Cyct, Cytochrome c, testis-specific, Mus musculus

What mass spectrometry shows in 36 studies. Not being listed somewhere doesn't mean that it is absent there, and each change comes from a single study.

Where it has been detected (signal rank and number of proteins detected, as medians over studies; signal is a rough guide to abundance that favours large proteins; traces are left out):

sperm — #25 of 4200 (3 studies, 22 to 200)
round spermatids — #160 of 6100 (2 studies, 120 to 190)
testis — #760 of 4800 (8 studies, middle half 450 to 1000)
spermatocytes — #1200 of 7000 (1 study)
colon (Mus musculus with Citrobacter rodentium) — #1200 of 4700 (1 study)
right ventricle — #1500 of 4800 (2 studies, 1500 to 1600)
left ventricle — #1600 of 4800 (3 studies, 1300 to 2900)
spermatogonia — #1900 of 5900 (2 studies, 940 to 3000)
brown adipose tissue — #1800 of 4300 (3 studies, 140 to 4200)
heart — #2100 of 4900 (7 studies, 680 to 4200)
mini-oocytes — #2400 of 6000 (1 study)
epididymal white adipose tissue — #2300 of 4400 (1 study)
embryonic stem cells — #3700 of 7200 (1 study)
cortical neurons (Mus musculus with West Nile virus) — #3200 of 4800 (1 study)
splenic red pulp macrophages — #4300 of 6400 (1 study)
stomach — #5200 of 7700 (1 study)

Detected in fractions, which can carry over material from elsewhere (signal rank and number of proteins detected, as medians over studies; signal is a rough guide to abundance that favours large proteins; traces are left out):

striatum, synaptic membranes — #640 of 2400 (1 study)

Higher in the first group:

4 weeks vs 1 week of age, in brain of C57BL/6J mice: 1.6× (n=9)
12 weeks high-fat diet vs chow diet, in wild type, in brown adipose tissue of mice: 1.4× (n=4)
4 weeks vs 1 week of age, in kidney of C57BL/6J mice: 2.8× (n=10)
early pachytene vs zygotene spermatocytes, in sorted male germ cells from mouse testis: 3× (n=3)
early diplotene vs late pachytene spermatocytes, in sorted male germ cells from mouse testis: 1.5× (n=3)

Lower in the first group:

medium from Atg7 knockout adipocytes vs medium from wild type adipocytes, both on high-fat diet, in medium conditioned for 24 h by gonadal white adipose tissue adipocytes from high-fat-diet-fed mice: 2.6× (n=4)
Alpk3 W1538X mutant (control AAV9) vs wild type, in hearts of adult C57BL/6J mice: 1.5× (n=5)
round spermatids vs late diplotene spermatocytes, in sorted male germ cells from mouse testis: 1.8× (n=3)
Tmem232 knockout vs wild type, in sperm from the cauda epididymis of 8-week-old male mice: 2.8× (n=3)
human aromatase overexpression (AROM+) vs wild type, in testis of 11-month-old male mice: 3.9× (n=3)
Mov10l1 conditional knockout vs littermate control, in testes of adult mice: 1.8× (n=5)